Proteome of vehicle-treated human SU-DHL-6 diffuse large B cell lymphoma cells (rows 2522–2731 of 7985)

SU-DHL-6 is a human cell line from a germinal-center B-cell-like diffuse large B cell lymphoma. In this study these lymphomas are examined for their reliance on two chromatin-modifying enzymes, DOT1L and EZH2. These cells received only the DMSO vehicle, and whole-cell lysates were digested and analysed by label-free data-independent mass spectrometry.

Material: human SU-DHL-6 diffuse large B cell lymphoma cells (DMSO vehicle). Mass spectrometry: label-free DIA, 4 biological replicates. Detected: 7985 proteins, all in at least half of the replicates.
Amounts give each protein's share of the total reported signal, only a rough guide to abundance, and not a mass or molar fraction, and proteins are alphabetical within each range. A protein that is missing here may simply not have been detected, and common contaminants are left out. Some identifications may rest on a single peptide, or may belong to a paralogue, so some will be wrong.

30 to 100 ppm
AACS
AAMP
ACOT2
ACSF3
AEBP1
AGO2
AKAP12
AKT2
ANXA2
ARID1A
ARIH1
ARMC1
ARMT1
ARPP19
ASCC1
ATXN10
BLOC1S4
C3orf38
CAAP1
CBX2
CC2D1A
CCDC137
CCDC25
CCNT1
CD79A
CDCA8
CEP350
CFAP298
CHAF1B
CHRAC1
CHURC1
CLN6
CMIP
CNOT9
CRYZL1
CTSC
DAP
DAXX
DBR1
DHODH
DHX36
DIS3L2
DLGAP5
DSTN
DYNLL2
EHBP1L1
EIF1
EIF2B3
EMC1
EMG1
ETHE1
EXOSC2
EXOSC3
EXOSC9
FAM234B
FASTKD2
FBXW11
FECH
FLYWCH2
FYTTD1
GEMIN4
GIGYF2
GLRX
GMPPB
GMPR2
GNG5
GNL3L
GOSR1
GRAP
GTF3C1
H2BC12L
HDAC7
HDHD3
HEBP1
HMGCL
HSD17B7
HSDL2
IFITM2
INCENP
INTS6
ITSN2
JAK3
KAT7
KDM2A
KIF23
KNTC1
LARP4B
LGALS3BP
LIAS
LIN7C
LPAR5
LYSMD2
MACF1
MBLAC2
MED20
MEPCE
METTL13
MPHOSPH8
MRPL37
MRPL4
MRPS18A
MRPS2
MTHFS
MTRR
MYLK
MYO1B
NAXE
NCOA4
NDUFAF2
NECAP2
NEDD1
NFYB
NIT1
NOL6
NPLOC4
NUBP1
NUP35
NUP85
ORC3
PACSIN3
PATL1
PBRM1
PCID2
PCNT
PDLIM7
PEF1
PHPT1
PIK3CA
PM20D2
POLA1
POLD2
POLR2L
PPIL4
PPIP5K2
PPP1R8
PPP2CB
PPP2R1B
PRKCD
PRKRA
PSME3IP1
PTPN2
PXN
RAB27A
RAB3D
RAB3GAP2
RABEPK
RAD23A
RAD50
RAF1
RASAL1
RASAL3
RBBP5
RER1
RHOT2
RRP15
RTF1
SAPCD2
SDF2
SEMA4D
SFXN2
SH3GLB1
SH3GLB2
SH3KBP1
SKIC3
SLC25A12
SLC39A14
SMAP2
SMN1
SMYD5
SNAP29
SNTB1
SSU72
STAG2
STK38
SUMF2
SUN2
SUZ12
SYNJ2BP
SYVN1
TBC1D15
TBCD
TFIP11
THUMPD3
TIMM21
TIMM50
TKFC
TMED4
TMEM106B
TMEM165
TMEM214
TMEM43
TRAF3IP2
TRIM5
UBAC2
UBE2G2
UBE2O
UFM1
UGDH
UNK
URB2
UROD
UTP4
VTI1B
XPO4
XPO7
ZFYVE16
ZHX2
ZNF706
ZNRF2
ZPR1